Title: glutamate--cysteine ligase (PF3D7_0918900), Plasmodium falciparum

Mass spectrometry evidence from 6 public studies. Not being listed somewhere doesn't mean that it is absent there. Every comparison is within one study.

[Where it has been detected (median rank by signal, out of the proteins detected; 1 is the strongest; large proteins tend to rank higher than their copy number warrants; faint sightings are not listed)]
- stage V gametocytes: no. 370 of 2300 (1 study)
- asexual blood stage (Plasmodium falciparum with Homo sapiens): no. 760 of 5900 (1 study)
- cultured cells: no. 750 of 3800 (2 studies, 700 to 790)
- cultured cells (Plasmodium falciparum with Homo sapiens): no. 770 of 2600 (1 study)
- gametocytes: no. 2400 of 4300 (1 study)

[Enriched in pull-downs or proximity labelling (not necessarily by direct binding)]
- PfSAMS-GFP-BirA pull-down vs wild-type NF54 control pull-down — streptavidin pull-downs from schizont-stage Plasmodium falciparum NF54 parasites cultured in human erythrocytes — 8x (n=3)